## Ras-related protein Rap-2c (Rap2c) in Mus musculus

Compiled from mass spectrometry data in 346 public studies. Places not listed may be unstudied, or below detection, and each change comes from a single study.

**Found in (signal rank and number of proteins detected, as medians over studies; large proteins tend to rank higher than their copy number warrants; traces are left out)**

• cerebral microvessels [no. 250 of 2300 (1 study)]
• cultured microglia [no. 520 of 7000 (1 study)]
• marginal zone B cells [no. 480 of 4900 (1 study)]
• splenic marginal zone B cells [no. 480 of 4900 (1 study)]
• liver-recruited macrophages [no. 480 of 4600 (1 study)]
• tenocytes [no. 790 of 6200 (1 study)]
• bone marrow neutrophils [no. 770 of 4100 (2 studies, 730 to 820)]
• Hoxb8-derived macrophages [no. 900 of 5100 (2 studies, 660 to 1100)]
• mast cells [no. 1200 of 6600 (1 study)]
• pancreatic cancer cells [no. 1200 of 7100 (1 study)]
• preosteoclasts [no. 1100 of 5600 (1 study)]
• dorsal root ganglion macrophages [no. 650 of 1900 (1 study)]
• thalamus [no. 1500 of 8800 (1 study)]
• synovial fluid cells [no. 950 of 3100 (1 study)]
• thymus [no. 1500 of 7900 (2 studies, 1100 to 1900)]
• adipose tissue [no. 1400 of 6500 (1 study)]
• tendon [no. 1000 of 3600 (1 study)]
• IMG microglial cells [no. 1600 of 7700 (2 studies, 1300 to 1900)]
• macrophages [no. 1400 of 5500 (2 studies, 930 to 1900)]
• microglia [no. 1500 of 6100 (8 studies, middle half 1100 to 1800)]
• CLU177 cells [no. 1300 of 4100 (1 study)]
• gonadal white adipocytes [no. 1700 of 7600 (1 study)]
• spinal cord macrophages [no. 1800 of 8400 (1 study)]
• naive CD4+ T cells [no. 1200 of 3800 (1 study)]
• pericytes [no. 1400 of 5000 (1 study)]
• γδT17 cells [no. 1600 of 6100 (1 study)]
• muscle-tendon junction [no. 1200 of 3400 (1 study)]
• primary neurons [no. 2000 of 9200 (1 study)]
• calvarial osteoblasts [no. 1500 of 4800 (1 study)]
• splenic red pulp macrophages [no. 1700 of 6400 (1 study)]
• alveolar macrophages [no. 1400 of 4000 (1 study)]
• right atrium [no. 1700 of 5500 (1 study)]
• subcutaneous adipose tissue [no. 1800 of 6200 (2 studies, 1600 to 2100)]
• peritoneal macrophages [no. 1900 of 6800 (1 study)]
• natural killer cells [no. 1600 of 4600 (2 studies, 1100 to 2100)]
• skin [no. 1800 of 5500 (2 studies, 1700 to 1800)]
• pancreatic epithelial cells [no. 1700 of 5400 (1 study)]
• immortalized macrophages [no. 1700 of 4900 (1 study)]
• bone marrow-derived macrophages [no. 1900 of 6100 (9 studies, middle half 1400 to 2500)]
• Hoxb8-derived neutrophils [no. 1500 of 3900 (1 study)]
• blood myeloid cells [no. 1900 of 6000 (1 study)]
• activated B cells [no. 2200 of 7800 (2 studies, 1800 to 2600)]
• thoracic aorta [no. 2200 of 7900 (1 study)]
• naive CD8+ T cells [no. 1700 of 4300 (1 study)]
• Pfa1 cells [no. 1600 of 4100 (1 study)]
• aorta [no. 1600 of 4200 (2 studies, 1200 to 2000)]
• anterior presomitic mesoderm [no. 2200 of 7500 (1 study)]
• embryonic fibroblasts [no. 2100 of 6400 (18 studies, middle half 1600 to 3100)]
• cortex [no. 2100 of 6700 (1 study)]
• head [no. 2000 of 5800 (1 study)]
• bone marrow [no. 2300 of 7600 (2 studies, 2100 to 2400)]
• back skin dermis [no. 1100 of 1900 (1 study)]
• gonadal adipose tissue [no. 2100 of 6400 (1 study)]
• small cell lung cancer cells [no. 2000 of 5700 (1 study)]
• dentate gyrus [no. 1800 of 4700 (1 study)]
• T-cell blasts [no. 1700 of 4100 (1 study)]
• blastocyst [no. 1900 of 5200 (2 studies, 1100 to 2800)]
• jejunum [no. 2400 of 7600 (2 studies, 2200 to 2600)]
• left ventricle [no. 2000 of 5100 (2 studies, 1500 to 2400)]
• spinal cord stem cell cultures [no. 2400 of 7700 (1 study)]
• blood basophils [no. 1700 of 3700 (1 study)]
• B cells [no. 2300 of 6800 (2 studies, 2200 to 2500)]
• tibialis anterior muscle [no. 1500 of 3000 (1 study)]
• spleen T cells [no. 1600 of 3300 (1 study)]
• somites [no. 2400 of 7500 (1 study)]
• osteoclasts [no. 1700 of 3400 (1 study)]
• spleen [no. 2500 of 7800 (8 studies, middle half 2100 to 2700)]
• C2C12 cells [no. 2400 of 7200 (1 study)]
• lung tumor [no. 2200 of 5500 (1 study)]
• ear dermis [no. 1300 of 2000 (1 study)]
• activated CD4+ T cells [no. 2000 of 4600 (2 studies, 1700 to 2200)]
• BV-2 cells [no. 2400 of 7100 (2 studies, 1300 to 3600)]
• stomach [no. 2600 of 7700 (3 studies, 2500 to 3000)]
• colon [no. 2600 of 8200 (4 studies, 2200 to 3700)]
• nucleus accumbens [no. 2200 of 5400 (1 study)]
• visceral adipose tissue [no. 2400 of 6300 (2 studies, 2100 to 2700)]
• posterior presomitic mesoderm [no. 2600 of 7400 (1 study)]
• lung [no. 2400 of 6500 (12 studies, middle half 1800 to 3300)]
• spleen B cells [no. 2300 of 5900 (2 studies, 2000 to 2700)]
• soleus muscle [no. 1900 of 3700 (2 studies, 1500 to 2200)]
• CD4+ T cells [no. 2500 of 6700 (4 studies, 1400 to 4000)]
• hepatocytes [no. 2500 of 6600 (3 studies, 2100 to 3100)]
• fetal liver HSPCs [no. 1900 of 3800 (1 study)]
• CD8+ T cells [no. 2600 of 6800 (8 studies, middle half 2000 to 3000)]
• saliva [no. 1700 of 2700 (1 study)]
• left atrium [no. 2400 of 5500 (1 study)]
• granulosa cells [no. 1800 of 3200 (1 study)]
• ML-1 cells [no. 2700 of 7000 (1 study)]
• heart left ventricle [no. 2200 of 4700 (2 studies, 1200 to 3200)]
• Hepa 1-6 cells [no. 2200 of 4500 (1 study)]
• skeletal muscle [no. 2000 of 3900 (6 studies, 1300 to 2500)]
• prefrontal cortex [no. 2600 of 6300 (2 studies, 2200 to 3000)]
• rectus femoris muscle [no. 1700 of 2700 (1 study)]
• epididymal white adipose tissue [no. 2600 of 6200 (3 studies, 2500 to 3300)]
• hippocampus [no. 2700 of 6600 (13 studies, middle half 1800 to 3400)]
• Ba/F3 cells [no. 2400 of 5300 (2 studies, 2400 to 2500)]
• neural stem cells [no. 2100 of 4000 (3 studies, 1100 to 3100)]
• femur [no. 2600 of 6200 (1 study)]
• small intestine epithelium [no. 2400 of 4900 (1 study)]
• mini-oocytes [no. 2700 of 6000 (1 study)]
• embryo head [no. 2900 of 7400 (1 study)]
• embryo [no. 2600 of 5700 (1 study)]
• RAW264.7 cells [no. 2600 of 5500 (2 studies, 1900 to 3300)]
• pelvis [no. 2700 of 6100 (1 study)]
• cardiomyocytes [no. 2700 of 5800 (2 studies, 2300 to 3100)]
• liver [no. 2700 of 5900 (39 studies, middle half 2400 to 3200)]
• gastrocnemius muscle [no. 2300 of 4100 (3 studies, 1600 to 3100)]
• cancer-associated fibroblasts [no. 2700 of 5500 (1 study)]
• right ventricle [no. 2500 of 5000 (2 studies, 1700 to 3400)]
• forearm bone [no. 2900 of 6400 (1 study)]
• hematopoietic progenitor cells [no. 3000 of 6600 (1 study)]
• heart [no. 2700 of 5500 (9 studies, middle half 2500 to 2900)]
• hippocampal neurons [no. 3100 of 7300 (2 studies, 2800 to 3500)]
• striatum [no. 2900 of 6100 (6 studies, 910 to 5100)]
• corpus callosum [no. 2600 of 5100 (2 studies, 2600 to 2700)]
• sciatic nerve [no. 3000 of 6400 (5 studies, 1600 to 3900)]
• ileum [no. 2900 of 6100 (1 study)]
• cardiac outflow tract [no. 3000 of 6200 (1 study)]
• AML12 cells [no. 2900 of 5800 (2 studies, 2700 to 3100)]
• small intestine [no. 3000 of 6000 (2 studies, 2300 to 3600)]
• iKras PDAC cells [no. 2700 of 5100 (1 study)]
• blood progenitor cells [no. 3500 of 8300 (1 study)]
• brown adipose tissue [no. 3000 of 6000 (5 studies, 1300 to 3300)]
• colon epithelial cells [no. 2900 of 5800 (2 studies, 2400 to 3500)]
• intestine [no. 3400 of 7800 (2 studies, 3000 to 3800)]
• CGR8 cells [no. 3000 of 6000 (1 study)]
• skin fibroblasts [no. 2900 of 5400 (1 study)]
• fibroblasts [no. 3500 of 7900 (1 study)]
• spinal cord neural stem cells [no. 2900 of 5400 (1 study)]
• bone marrow-derived dendritic cells [no. 2200 of 3200 (1 study)]
• cytotoxic T cells [no. 3200 of 6400 (4 studies, 2000 to 3400)]
• kidney [no. 3400 of 7100 (8 studies, middle half 2500 to 4100)]
• cortical neurons [no. 3700 of 8600 (1 study)]
• AML cells [no. 3000 of 5600 (1 study)]
• brain [no. 3300 of 6700 (20 studies, middle half 2200 to 3900)]
• cortical GFP-negative cells [no. 2800 of 4700 (1 study)]
• immortalized bone marrow-derived macrophages [no. 3200 of 6300 (1 study)]
• MutuDC cells [no. 3300 of 6400 (1 study)]
• hippocampal graft (Homo sapiens with Mus musculus) [no. 3600 of 7600 (1 study)]
• hypothalamus [no. 3200 of 6300 (5 studies, 2600 to 3700)]
• pancreas [no. 3600 of 7400 (2 studies, 2800 to 4500)]
• J774A.1 cells [no. 3300 of 5900 (1 study)]
• lymph node T cells [no. 3500 of 7000 (1 study)]
• paw skin [no. 3500 of 6900 (2 studies, 3200 to 3900)]
• midbrain [no. 3000 of 5100 (1 study)]
• bone marrow monocytes [no. 2700 of 4100 (1 study)]
• calvaria [no. 2900 of 4600 (1 study)]
• Th2 cells [no. 3600 of 7100 (1 study)]
• subcutaneous white adipose tissue [no. 3400 of 6100 (3 studies, 2100 to 3600)]
• glomerulus [no. 2700 of 4000 (1 study)]
• bone marrow pro/pre-B cells [no. 2800 of 4200 (1 study)]
• testis [no. 4100 of 8900 (2 studies, 3200 to 5100)]
• large intestine [no. 3700 of 7300 (1 study)]
• ovary [no. 3700 of 6900 (2 studies, 3400 to 4000)]
• primary hepatocytes [no. 3100 of 4900 (2 studies, 3000 to 3200)]
• MEF cells [no. 3200 of 5100 (1 study)]
• spermatogonia [no. 3800 of 7300 (1 study)]
• cerebral cortex [no. 3800 of 7100 (4 studies, 2400 to 6000)]
• embryonic stem cells [no. 3200 of 5000 (9 studies, middle half 2800 to 3500)]
• spermatocytes [no. 3800 of 7000 (1 study)]
• lung fibroblasts [no. 3900 of 7100 (1 study)]
• bEnd.3 cells [no. 3400 of 5300 (2 studies, 3300 to 3400)]
• astrocytes [no. 3800 of 6800 (2 studies, 2700 to 5000)]
• dorsal root ganglion [no. 4400 of 8800 (2 studies, 4400 to 4500)]
• cerebellum [no. 3700 of 6000 (3 studies, 2900 to 4300)]
• gastruloids [no. 3400 of 5000 (1 study)]
• distal colon [no. 3800 of 6000 (1 study)]
• intestinal epithelial cells [no. 4200 of 7300 (1 study)]
• proximal colon [no. 3900 of 5900 (1 study)]
• bone marrow inflammatory monocytes [no. 4200 of 6700 (1 study)]
• primary myoblasts [no. 4000 of 6000 (1 study)]
• hepatoma cells [no. 4900 of 8600 (1 study)]
• T cells [no. 4600 of 7400 (1 study)]
• cortical astrocytes [no. 4400 of 6500 (1 study)]
• liver sinusoidal endothelial cells [no. 4400 of 6500 (1 study)]
• pluripotent stem cells [no. 4800 of 7000 (1 study)]
• glomeruli [no. 5700 of 9700 (1 study)]
• kidney glomerulus [no. 5500 of 8800 (1 study)]

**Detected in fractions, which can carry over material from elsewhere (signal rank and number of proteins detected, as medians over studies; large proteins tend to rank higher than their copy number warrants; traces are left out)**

• B16-F10 cells, extracellular vesicles [no. 120 of 1300 (1 study)]
• T-cell blasts, T-cell immunological synaptosomes [no. 210 of 3300 (1 study)]
• T-cell blasts, exosomes [no. 220 of 3100 (1 study)]
• splenic dendritic cells, plasma membrane [no. 230 of 1400 (1 study)]
• cytotoxic T cells, extracellular vesicles [no. 280 of 1500 (1 study)]
• TKE2 cells, extracellular vesicles [no. 260 of 1200 (1 study)]
• Melan-A cells, extracellular vesicles [no. 220 of 830 (1 study)]
• striatum, synaptosomes [no. 750 of 7800 (1 study)]
• dermal microvascular endothelial cells, extracellular vesicles [no. 540 of 3300 (1 study)]
• bone marrow, membranes [no. 920 of 8500 (1 study)]
• cortical neurons, membranes [no. 500 of 2100 (1 study)]
• B16-F1R2 cells, extracellular vesicles [no. 450 of 1500 (1 study)]
• E0771 LM2 cells, plasma membrane [no. 680 of 3300 (1 study)]
• lung, extracellular vesicles [no. 620 of 2600 (1 study)]
• tail tendon, soluble fraction [no. 610 of 2600 (1 study)]
• brain endothelial cells, extracellular vesicles [no. 1400 of 4900 (1 study)]
• C2C12 cells, nucleus [no. 1500 of 5800 (1 study)]
• mesothelial cells, membranes [no. 1600 of 6000 (1 study)]
• bone marrow, cytoplasm [no. 1800 of 7300 (1 study)]
• brain microvessels, microvascular fragments [no. 2100 of 9100 (1 study)]
• hippocampus, synaptosomes [no. 2400 of 8100 (1 study)]

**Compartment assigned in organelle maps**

• plasma membrane (UniProt gives cytoplasm and recycling endosome membrane) [cortical neurons, primary neurons, E14TG2a cells]

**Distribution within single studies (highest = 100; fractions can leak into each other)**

• cultured microglia 100, BV-2 cells 26, microglia 21
• brain 100, liver 53, kidney 44
• brain 100, lung 74, subcutaneous white adipose tissue 60, gonadal adipose tissue 60, down to kidney 17
• fractions of 4T1 cells: small extracellular vesicles 100, large extracellular vesicles 23, blebbisomes 22, motile vesicles 14, down to 2800 g pellet 8

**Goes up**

• conditioned medium of lethally irradiated mouse 3T3-J2 fibroblast feeder cells; low-quality vs standard-quality feeder layer, medium at 16 h: 1.7× (n=3)
• aorta arch of adult male Ldlr-/- mice; high-fat diet vs normal chow diet: 1.6× (n=5)
• primary B cells from mouse lymph nodes, activated in culture; rapamycin vs no rapamycin, both with anti-IgM + anti-CD40 + IL-4: 1.8× (n=3)
• primary B cells from mouse lymph nodes; activated vs naive: 3.3× (n=3)
• single pre-implantation mouse embryos; FOXO inhibitor vs none, both under mTOR inhibitor for 2 days: 1.8× (n=5)
• single pre-implantation mouse embryos; FOXO inhibitor vs none, both under mTOR inhibitor for 5 days: 1.9× (n=4)
• single pre-implantation mouse embryos; FOXO inhibitor vs none, both with L-carnitine under mTOR inhibitor for 5 days: 1.9× (n=5)
• bone marrow-derived macrophages differentiated in vitro with M-CSF from C57BL/6J mice; LPS (10 ng/ml, 24 h) vs untreated: 1.6× (n=4)
• brain of C57BL/6J mice; 4 weeks vs 1 week of age: 1.7× (n=9)
• mouse embryonic fibroblasts and early iPSC colonies during reprogramming with Yamanaka factors; CYLD-deficient vs wild-type, day 3 of reprogramming: 2.2× (n=3)
• mouse embryonic fibroblasts and early iPSC colonies during reprogramming with Yamanaka factors; CYLD-deficient vs wild-type, day 4 of reprogramming: 2× (n=3)
• mouse embryonic stem cell-derived gastruloids; 120 h vs 0 h: 1.8× (n=3)
• neutrophils differentiated from mouse Hoxb8 cells for 4 days vs mouse Hoxb8 cell-derived progenitors, before differentiation; day 4 neutrophils vs day 0 progenitors, control cells: 5.7× (n=3)
• mouse macrophages in culture; Neisseria OMVs (50 µg/mL, 24 h) vs PBS: 1.6× (n=3)
• macrophages differentiated in culture from mouse Hoxb8 progenitors with M-CSF; LPS (100 ng/ml, 24 h) vs untrained: 1.9× (n=4)
• macrophages differentiated in culture from mouse Hoxb8 progenitors with M-CSF; poly(I:C) (10 µg/ml, 24 h) vs untrained: 2.2× (n=4)
• mouse embryonic fibroblast (MEF) cells; osmotic stress (sucrose 450 mosm/L, 24 h) vs control medium, both Bpgm knockdown: 2.1× (n=5)
• oocyte-like cells (mini-oocytes) induced in culture from mouse embryonic stem cells vs fully grown oocytes collected from ovaries of mice; 4F mini-oocytes (day 21) vs in vivo fully grown oocytes: 2.2× (n=3)
• oocyte-like cells (mini-oocytes) induced in culture from mouse embryonic stem cells vs fully grown oocytes collected from ovaries of mice; 8F mini-oocytes (day 21) vs in vivo fully grown oocytes: 6.9× (n=3)
• primary hepatocytes isolated from liver of adult male C57BL/6NTac mice and 2D-cultured vs liver of adult male C57BL/6NTac mice; 24 h 2D culture of primary hepatocytes vs whole liver: quantified only in Cultured 24 h (n=8)
• mouse RAW264.7 macrophage cells; heat stress vs control: 2.2× (n=3)
• phagosomes isolated from RAW264.7 mouse macrophages; IFN-γ activation vs resting: 7× (n=3)
• sorted male germ cells from mouse testis; round spermatids vs late diplotene spermatocytes: 1.6× (n=3)
• small intestinal crypts of young mice; dietary restriction vs ad libitum feeding: 1.7× (n=4)
• in vitro differentiated Th17 T cells from mouse; Stat3 S727 mutant vs wild type: 2.2× (n=4)

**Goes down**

• B cells purified from lymph nodes of adult C57BL/6 mice; anti-CD40 + IL-4 (40 h) vs naive: 1.7× (n=3)
• B cells purified from lymph nodes of adult C57BL/6 mice; anti-IgM + anti-CD40 (40 h) vs naive: 1.5× (n=3)
• B cells purified from lymph nodes of adult C57BL/6 mice; anti-IgM + anti-CD40 + IL-4 (40 h) vs naive: 1.9× (n=3)
• B cells purified from lymph nodes of adult C57BL/6 mice; anti-IgM + IL-4 (40 h) vs naive: 1.9× (n=3)
• primary CD4+ T cells from mice transduced with an empty vector; CD3/CD28 activation for 48 h vs non-stimulated, empty vector: 1.6× (n=4)
• female 1.8 XX mouse embryonic stem cells; XO vs XX wild type: 1.6× (n=6)
• mouse embryonic stem cell-derived gastruloids; 48 h vs 0 h: 2.1× (n=3)
• mouse embryonic stem cell-derived gastruloids; 72 h vs 0 h: 1.7× (n=3)
• quiescent primary lung fibroblasts from mice, grown to confluence in culture; 450 mOsm/l medium vs 350 mOsm/l control, both at 37 °C: 1.5× (n=2)
• quiescent primary lung fibroblasts from mice, grown to confluence in culture; 32 °C vs 37 °C, both in 350 mOsm/l medium: 1.4× (n=2)
• extracellular vesicles from mouse macrophage cultures; Ba-EVs (periodontitis model) vs control EVs: 1.7× (n=3)
• CD11b-positive microglia isolated from cerebrum of mice; APP NL-G-F knock-in vs wild type, 12 months old: 2.1× (n=3)

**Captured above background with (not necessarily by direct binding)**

• streptavidin pull-downs of V5-FZD4-BioID from mouse bEnd.3 brain endothelial cells vs streptavidin pull-downs of GFP-BioID from mouse bEnd.3 brain endothelial cells; FZD4-BioID pull-down vs GFP-BioID pull-down: 3.1× (n=2)
• anti-MCCA immunoprecipitates from heart lysates of mice; MCCA antibody IP vs IgG IP, mitolnc-deficient mice: quantified only in MCCA IP KO (n=3)
• acyl-biotin exchange pull-downs from immortalized mouse bone marrow-derived macrophages; hydroxylamine-treated vs no-hydroxylamine control, untreated cells: quantified only in untreated HA+ (n=3)
• acyl-biotin exchange pull-downs from immortalized mouse bone marrow-derived macrophages; hydroxylamine-treated vs no-hydroxylamine control, LPS-stimulated cells: quantified only in LPS HA+ (n=3)
• anti-His pull-downs of His-RHOT1 and His-RHOT2 from mouse left ventricle lysate vs anti-His pull-downs of His-GFP from mouse left ventricle lysate; RHOT1/RHOT2 pull-down vs GFP alone: quantified only in RHOT1/2 bait (n=3)
• streptavidin pull-downs from striatum of adult mice with APEX2 expressed in dopaminergic neurons; APEX2 labeling vs APEX2-negative control: quantified only in Str APEX2 (n=4)

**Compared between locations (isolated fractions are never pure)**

• extracellular vesicles from mouse 4T1 breast cancer cells; MoVes vs small EVs: 6.3× lower (n=3)
• extracellular vesicles from mouse 4T1 breast cancer cells; MoVes vs large EVs: 1.9× lower (n=3)
• Mus musculus; cerebellum vs frontal cortex: 1.7× lower (n=8)
• Mus musculus; GFP-positive interneurons vs GFP-negative cells, both sham: 1.6× higher (n=6)
• Mus musculus; dorsal spinal cord vs dorsal root ganglia: 1.9× higher (n=6)
• Mus musculus; kidney vs brain: 2.3× lower (n=2)
• Mus musculus nuclear extract; kidney vs liver, ZT10: 2.7× lower (n=3)
• heart tissue of mice; left atrium vs left ventricle: 1.6× lower (n=3)
• Mus musculus; liver vs brain: 1.9× lower (n=2)
• Mus musculus nuclear extract; lung vs liver, ZT7: 2.3× higher (n=3)
• Mus musculus T-cell blasts; TIS vs parental cell lysate: 37× higher (n=3)
• Mus musculus T-cell blasts; exosomes vs parental cell lysate: 46× higher (n=3)
• Mus musculus T-cell blasts; TIS vs parental cell lysate: 35× higher (n=3)
• Mus musculus T-cell blasts; exosomes vs parental cell lysate: 29× higher (n=3)

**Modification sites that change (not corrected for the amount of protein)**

• Y166 phosphotyrosine (Q8BU31): mouse NMuMG mammary epithelial cells stably expressing the indicated construct; Fgfr2 lacking exon 18 vs full-length Fgfr2: 5.6× higher (n=3)